Title: PG 33:0

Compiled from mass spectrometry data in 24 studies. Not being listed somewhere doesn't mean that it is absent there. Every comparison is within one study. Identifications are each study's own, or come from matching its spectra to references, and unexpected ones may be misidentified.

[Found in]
* blood plasma (Homo sapiens) [3 studies]
* sciatic nerve (Mus musculus) [3 studies]
* blood serum (Homo sapiens) [2 studies]
* kidney (Mus musculus) [2 studies]
* retina (Mus musculus) [2 studies]
* skeletal muscle (Mus musculus) [2 studies]
* eggs (Aedes albopictus) [1 study]
* white adipose tissue (Homo sapiens) [1 study]
* Huh-7 Lok cells (Homo sapiens) [1 study]
* subcutaneous adipose tissue (Homo sapiens) [1 study]
* GSC 8-11 cells (Homo sapiens) [1 study]
* pancreatic cyst fluid (Homo sapiens) [1 study]
* skeletal muscle (Homo sapiens) [1 study]
* muscle (Homo sapiens) [1 study]
* umbilical cord blood plasma (Homo sapiens) [1 study]
* cord blood plasma (Homo sapiens) [1 study]
* RCC4 cells (Homo sapiens) [1 study]
* feces (Mus musculus) [1 study]
* blood plasma (Mus musculus) [1 study]
* dorsal root ganglion (Mus musculus) [1 study]
* liver (Mus musculus) [1 study]
* distal colon (Rattus norvegicus) [1 study]
* colon (Rattus norvegicus) [1 study]
* intestinal neoplasm (Rattus norvegicus) [1 study]

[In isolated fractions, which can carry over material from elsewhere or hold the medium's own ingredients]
* gastrocnemius muscle, mitochondria (Rattus norvegicus) [1 study]